**Homo sapiens TSFM – Elongation factor Ts, mitochondrial (entries 1 to 226 of 907)**

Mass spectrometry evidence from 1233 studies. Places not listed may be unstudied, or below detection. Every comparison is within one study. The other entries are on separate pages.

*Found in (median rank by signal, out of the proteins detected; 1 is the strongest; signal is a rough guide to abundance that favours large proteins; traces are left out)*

* SF188 cells — no. 77 of 2800 (1 study)
* LPS141 cells — no. 320 of 6600 (1 study)
* prostate tumor orthograft (Homo sapiens with Mus musculus) — no. 230 of 3000 (1 study)
* SK-MEL-239 cells — no. 400 of 4700 (1 study)
* KYSE-270 cells — no. 550 of 8300 (1 study)
* 2-cell embryo — no. 510 of 6100 (1 study)
* MCF7 and T47D cells — no. 610 of 7400 (1 study)
* SU.86.86 cells — no. 650 of 7900 (1 study)
* T-REx-293 cells — no. 670 of 7100 (2 studies, 390 to 950)
* OV231 cells — no. 700 of 7200 (1 study)
* KMS-34 cells — no. 580 of 4700 (1 study)
* H441 cells — no. 760 of 7600 (3 studies, 680 to 920)
* germinal vesicle oocytes — no. 680 of 6000 (1 study)
* OVCAR-3 cells — no. 770 of 7300 (3 studies, 530 to 1400)
* Huh7 cells (Homo sapiens with MERS coronavirus) — no. 760 of 6900 (1 study)
* Calu-3 cells — no. 800 of 7400 (2 studies, 620 to 980)
* PEO1 cells — no. 750 of 6300 (1 study)
* LS180 cells — no. 990 of 11000 (1 study)
* colon cancer cells — no. 770 of 6100 (1 study)
* choroid plexus organoids — no. 790 of 6300 (1 study)
* LUHMES cells — no. 680 of 4700 (2 studies, 440 to 920)
* cervical squamous cell carcinoma cells — no. 790 of 6300 (1 study)
* HEK293A cells — no. 660 of 4400 (1 study)
* HCC1937 cells — no. 650 of 4100 (1 study)
* OVCAR-8 cells — no. 810 of 6000 (3 studies, 700 to 2000)
* cultured cancer cells — no. 950 of 8300 (1 study)
* RCC4 cells — no. 840 of 6300 (1 study)
* 293T cells (Homo sapiens with Severe acute respiratory syndrome coronavirus 2) — no. 930 of 7600 (1 study)
* proximal tubular epithelial cells — no. 860 of 6400 (1 study)
* Calu-3 cells (Homo sapiens with Severe acute respiratory syndrome coronavirus 2) — no. 940 of 7400 (4 studies, 800 to 2100)
* LS1034 cells — no. 980 of 7900 (1 study)
* LS174T cells — no. 760 of 4700 (2 studies, 560 to 960)
* H1299 cells — no. 940 of 7300 (3 studies, 590 to 1600)
* HFFF2 cells (Homo sapiens with Human betaherpesvirus 5) — no. 920 of 6800 (1 study)
* SK-MEL-2 cells — no. 910 of 6600 (1 study)
* bladder cancer cell lines — no. 790 of 4900 (1 study)
* CD4+ CAR-T cells — no. 820 of 5100 (1 study)
* N/TERT-1 keratinocytes — no. 960 of 6900 (1 study)
* HepAD38 cells — no. 780 of 4400 (1 study)
* KM12C cells — no. 980 of 6800 (1 study)
* RH36 cells — no. 780 of 4300 (1 study)
* oocytes — no. 530 of 1900 (1 study)
* OMM2.3 cells — no. 700 of 3300 (1 study)
* diffuse intrinsic pontine glioma cells — no. 630 of 2600 (1 study)
* NUGC-4 cells — no. 590 of 2300 (1 study)
* lymphoma cell lines — no. 1200 of 9100 (1 study)
* mammary epithelial and breast cancer cell lines — no. 810 of 4300 (1 study)
* stem cell-derived cardiomyocyte aggregates — no. 770 of 4000 (1 study)
* SK-N-SH cells (Homo sapiens with Severe acute respiratory syndrome coronavirus 2) — no. 840 of 4600 (1 study)
* HEK293 Flp-In cells — no. 1100 of 8400 (1 study)
* PSN1 cells — no. 1200 of 8900 (1 study)
* KM12SM cells — no. 1000 of 6700 (1 study)
* RKO cells — no. 910 of 5200 (9 studies, middle half 830 to 1000)
* T47D cells — no. 830 of 4300 (8 studies, middle half 660 to 1100)
* HL-60 cells — no. 880 of 4800 (4 studies, 710 to 1300)
* EA.hy926 cells — no. 1100 of 7900 (2 studies, 980 to 1300)
* H1975 cells — no. 700 of 3000 (1 study)
* Caco-2 cells (Homo sapiens with Severe acute respiratory syndrome coronavirus 2) — no. 910 of 5100 (4 studies, 760 to 2800)
* HSMM-C3 cells — no. 830 of 4100 (1 study)
* BT-20 cells — no. 1000 of 6000 (2 studies, 840 to 1200)
* AMO-1 cells — no. 820 of 3900 (2 studies, 780 to 860)
* low-grade serous ovarian carcinoma cell lines — no. 960 of 5500 (1 study)
* prostate cancer cells — no. 890 of 4500 (4 studies, 530 to 1100)
* LNCaP cells — no. 930 of 5000 (8 studies, middle half 900 to 1300)
* VCaP cells — no. 1000 of 6300 (2 studies, 840 to 1300)
* pluripotent stem cells — no. 1000 of 5600 (1 study)
* HEL cells — no. 1000 of 5500 (1 study)
* MCF-7 cells — no. 930 of 4600 (32 studies, middle half 710 to 1200)
* RPMI-8226 cells — no. 960 of 4900 (3 studies, 770 to 1300)
* NB1 cells — no. 1300 of 8300 (2 studies, 950 to 1600)
* A549 cells (Homo sapiens with Influenza A virus) — no. 1200 of 7100 (4 studies, 850 to 1300)
* CuFi-5 cells — no. 830 of 3700 (1 study)
* Huh7 cells (Homo sapiens with Severe acute respiratory syndrome coronavirus 2) — no. 1100 of 5900 (2 studies, 950 to 1200)
* MEL202 R625G-DEG cells — no. 1200 of 7900 (1 study)
* CD4+ T cells — no. 1200 of 7700 (2 studies, 1000 to 1400)
* T2 cells — no. 950 of 4700 (1 study)
* differentiated neurons — no. 790 of 3200 (1 study)
* HEK293 cells — no. 1100 of 5700 (50 studies, middle half 910 to 1400)
* MM.1S cells — no. 1000 of 5600 (8 studies, middle half 780 to 1600)
* GP2d cells — no. 1100 of 6200 (1 study)
* HEK293T cells — no. 1000 of 5400 (44 studies, middle half 750 to 1300)
* neural stem cells — no. 1300 of 8400 (2 studies)
* gastric cancer cell lines — no. 1200 of 7500 (1 study)
* HT-29 cells — no. 1200 of 7100 (6 studies, 1000 to 1900)
* 22Rv1 cells — no. 1000 of 5100 (8 studies, middle half 900 to 1300)
* BT12 cells — no. 690 of 2400 (1 study)
* iPSC-derived cardiomyocytes — no. 1100 of 6000 (7 studies, 840 to 1300)
* AML cells — no. 1100 of 5800 (4 studies, 920 to 2400)
* temporal cortex — no. 1000 of 4800 (2 studies, 750 to 1200)
* Huh7 cells (Homo sapiens with SARS coronavirus) — no. 1200 of 6500 (1 study)
* ML-2 cells — no. 1100 of 5800 (1 study)
* A1847 cells — no. 960 of 4400 (1 study)
* OV81.2 cells — no. 1200 of 7200 (1 study)
* ACHN cells — no. 850 of 3400 (1 study)
* JeKo-1 cells — no. 1100 of 5500 (1 study)
* SK-N-BE(2)-C cells — no. 1000 of 4700 (1 study)
* valve interstitial cells — no. 1300 of 7600 (1 study)
* AC16 cells — no. 1200 of 6500 (2 studies, 800 to 1600)
* blastocyst — no. 1100 of 5800 (1 study)
* SK-MEL-147 cells — no. 1300 of 8000 (1 study)
* iPSC-derived astrocytes — no. 1200 of 6800 (4 studies, 800 to 2100)
* HMy2.C1R cells — no. 1300 of 7700 (1 study)
* HMC3 cells — no. 1300 of 8100 (2 studies, 880 to 1800)
* osteosarcoma cells — no. 1300 of 7100 (1 study)
* NCI-H929 cells — no. 1400 of 8500 (1 study)
* epithelial cells — no. 810 of 2900 (1 study)
* SIG-M5 cells — no. 1200 of 5800 (1 study)
* HSC-6 cells — no. 860 of 3200 (1 study)
* NCI-H1975 cells — no. 1100 of 5500 (2 studies, 810 to 1400)
* HepG2 cells — no. 1200 of 6000 (20 studies, middle half 870 to 1400)
* NCI-H23 cells — no. 1100 of 5400 (2 studies, 1100 to 1200)
* mesangial cells — no. 1300 of 6800 (1 study)
* Caco-2 cells — no. 1100 of 4900 (6 studies, 840 to 2600)
* 293T cells — no. 1100 of 5400 (2 studies, 880 to 1400)
* astrocytes (Homo sapiens with Human immunodeficiency virus 1 with Severe acute respiratory syndrome coronavirus 2) — no. 1200 of 5600 (1 study)
* ovarian clear cell carcinoma cells — no. 1200 of 6100 (1 study)
* RD cells — no. 1400 of 7700 (2 studies, 700 to 2100)
* HAP1 cells — no. 1300 of 7000 (12 studies, middle half 1200 to 1600)
* SW620 cells — no. 1300 of 6500 (5 studies, 1200 to 2200)
* SCaBER cells — no. 1200 of 5400 (1 study)
* A549 cells (Homo sapiens with Human adenovirus C serotype 5) — no. 1200 of 5600 (1 study)
* Huh7 cells — no. 1400 of 7200 (11 studies, middle half 940 to 1500)
* 1BR3-hTERT cells — no. 1400 of 7400 (1 study)
* 1321N1 cells — no. 1700 of 11000 (1 study)
* mobilized peripheral blood CD34+ cells — no. 1500 of 8300 (1 study)
* Huh1 cells — no. 1200 of 5900 (2 studies, 1100 to 1400)
* LGG275 astrocytoma cells — no. 1200 of 5300 (1 study)
* liver metastasis — no. 1400 of 7000 (1 study)
* SW480 cells — no. 1300 of 6700 (8 studies, middle half 1100 to 1700)
* NB4 cells — no. 1200 of 4900 (2 studies, 1100 to 1200)
* astrocytes (Homo sapiens with Severe acute respiratory syndrome coronavirus 2) — no. 1200 of 5600 (1 study)
* MO3.13 cells — no. 680 of 1700 (1 study)
* THP-1 cells — no. 1200 of 5500 (14 studies, middle half 1000 to 1700)
* BLM cells — no. 1500 of 7700 (1 study)
* cancer cell lines — no. 1400 of 6900 (2 studies, 490 to 2300)
* cardiac organoids — no. 1200 of 5200 (2 studies, 930 to 1500)
* C3A cells — no. 990 of 3400 (1 study)
* prefrontal cortex — no. 1200 of 5000 (2 studies, 1000 to 1400)
* T-ALL cells — no. 1500 of 7500 (1 study)
* MEG-01 cells — no. 1400 of 7300 (2 studies, 1000 to 1900)
* TT cells — no. 1500 of 8100 (1 study)
* iPSC-derived dopaminergic neurons — no. 1600 of 8800 (1 study)
* UM-UC-3 cells — no. 1100 of 4100 (2 studies, 710 to 1500)
* IMR-32 cells — no. 960 of 3200 (1 study)
* tumor pericytes — no. 1300 of 5600 (1 study)
* H292 cells — no. 700 of 1700 (1 study)
* LX-2 cells — no. 1500 of 7300 (2 studies, 1000 to 1900)
* BE(2)-C cells — no. 1300 of 5400 (2 studies, 950 to 1600)
* HaCaT cells — no. 1100 of 3900 (7 studies, 640 to 2700)
* NUGC cells — no. 810 of 2200 (1 study)
* NCI-H292 cells — no. 770 of 2000 (1 study)
* iPSC-derived microglia — no. 1400 of 6500 (3 studies, 1100 to 1600)
* SEM cells — no. 1500 of 8100 (1 study)
* H1944 cells — no. 890 of 2700 (1 study)
* A549 cells — no. 1400 of 6300 (28 studies, middle half 1100 to 1800)
* HK-2 cells (Homo sapiens with Severe acute respiratory syndrome coronavirus 2) — no. 1100 of 4300 (1 study)
* trophectoderm-like cells — no. 1600 of 8600 (1 study)
* PLB-985 cells — no. 1300 of 5900 (1 study)
* KM12L4a cells — no. 1300 of 5600 (1 study)
* SaOS-2 cells — no. 1300 of 5400 (2 studies, 1000 to 1500)
* glioblastoma cells — no. 1400 of 6400 (5 studies, 1000 to 2300)
* MOLT-4 cells — no. 1300 of 5600 (2 studies, 1200 to 1400)
* MOLM-13 cells — no. 1300 of 5800 (3 studies, 1200 to 1500)
* microglia — no. 1500 of 7200 (1 study)
* ChiPS4 cells — no. 1100 of 3900 (1 study)
* WaGa cells (Homo sapiens with Merkel cell polyomavirus) — no. 1100 of 4200 (1 study)
* A2780 cells — no. 1400 of 6100 (4 studies, 730 to 1500)
* granulosa cells — no. 1100 of 4000 (4 studies, 920 to 1500)
* QBI-293 cells — no. 1500 of 7000 (1 study)
* leukemic stem/progenitor cells — no. 1600 of 7800 (1 study)
* HD-MB03 cells — no. 1200 of 4300 (2 studies, 930 to 1400)
* AsPC-1 cells — no. 1100 of 4000 (3 studies, 860 to 2100)
* SK-N-SH cells — no. 1000 of 3300 (1 study)
* LP-1 cells — no. 1600 of 8100 (1 study)
* A673 cells — no. 1400 of 5900 (2 studies, 1300 to 1400)
* acute myeloid leukemia cells — no. 1200 of 4300 (1 study)
* CD34+ hematopoietic stem/progenitor cells — no. 1500 of 7000 (1 study)
* enteroids — no. 1400 of 6300 (1 study)
* SNU-C5 cells (Homo sapiens with Escherichia coli) — no. 1700 of 9100 (1 study)
* A549-ACE2 cells (Homo sapiens with Severe acute respiratory syndrome coronavirus 2) — no. 1300 of 5700 (3 studies, 1200 to 2500)
* A549-ACE2 cells (Homo sapiens with Severe acute respiratory syndrome-related coronavirus) — no. 1400 of 5700 (1 study)
* U-87 MG cells — no. 1500 of 7400 (3 studies, 1400 to 2300)
* endothelial colony forming cells — no. 1600 of 8300 (1 study)
* SK-N-BE(2) cells (Homo sapiens with Human alphaherpesvirus 3) — no. 1300 of 5600 (1 study)
* differentiated neural progenitor cells — no. 1400 of 5900 (1 study)
* sperm — no. 1000 of 3300 (8 studies, middle half 970 to 1400)
* A375R cells — no. 1400 of 5600 (1 study)
* LM3 cells — no. 1300 of 5300 (1 study)
* pancreatic cancer cells — no. 1400 of 6300 (3 studies, 470 to 2400)
* A549-ACE2 cells — no. 1400 of 5700 (3 studies, 1200 to 2400)
* SW48 cells — no. 1100 of 3400 (1 study)
* WM239A cells — no. 1500 of 7200 (1 study)
* NIH:OVCAR-3 cells — no. 1300 of 4900 (1 study)
* H460 cells — no. 1300 of 4800 (2 studies, 1100 to 1500)
* Ramos cells — no. 1200 of 4500 (5 studies, 910 to 1300)
* pericytes — no. 1500 of 6500 (1 study)
* SK-N-BE(2) cells — no. 1500 of 6600 (2 studies, 1300 to 1700)
* NALM-6 cells — no. 1700 of 8100 (1 study)
* SK-N-SH cells (Homo sapiens with Japanese encephalitis virus) — no. 1000 of 3200 (1 study)
* SCC-25 cells — no. 1100 of 3300 (1 study)
* SNU-C5 cells — no. 1600 of 8000 (1 study)
* HCT116 cells — no. 1300 of 5300 (33 studies, middle half 1000 to 1500)
* A375 cells — no. 1400 of 6000 (13 studies, middle half 1300 to 1600)
* A549 cells (Homo sapiens with Influenza B virus) — no. 1400 of 5300 (1 study)
* peripheral blood AML blasts — no. 1400 of 5500 (1 study)
* iPSC-derived neurons — no. 1500 of 6800 (6 studies, 1100 to 1800)
* SK-N-SH cells (Homo sapiens with West Nile virus) — no. 1100 of 3200 (1 study)
* lymphoblastoid cells — no. 1100 of 3600 (2 studies, 780 to 1500)
* HPNE cells — no. 1300 of 4900 (1 study)
* DKFZ-BT66 cells — no. 1400 of 5700 (1 study)
* SW1463 cells — no. 1700 of 8600 (1 study)
* MNT-1 cells — no. 1400 of 5800 (2 studies, 1000 to 1800)
* THP-1 cells (Homo sapiens with Semliki Forest virus) — no. 1300 of 4900 (1 study)
* hepatocyte spheroids — no. 1100 of 3200 (3 studies, 930 to 1200)
* HFFF2 cells — no. 1600 of 6700 (1 study)
* Ishikawa cells — no. 1400 of 5400 (2 studies, 1200 to 1600)
* pancreatic duct-like organoids — no. 1400 of 5200 (2 studies)
* HPAF-II cells — no. 990 of 2700 (3 studies, 960 to 1300)
* SK-MEL-28 cells — no. 1600 of 7000 (2 studies, 1300 to 1900)
* COR-L24 cells — no. 1800 of 8500 (1 study)
* HT-1080 cells — no. 1400 of 5000 (5 studies, 740 to 1600)
* NCI-H2030 cells — no. 1400 of 5600 (2 studies, 1300 to 1600)
* hepatic stellate cells — no. 1500 of 6400 (1 study)
* BEAS-2B cells — no. 1400 of 5200 (2 studies)
* K562 cells — no. 1500 of 6000 (22 studies, middle half 1300 to 2000)
* OPM-2 cells — no. 1700 of 8100 (1 study)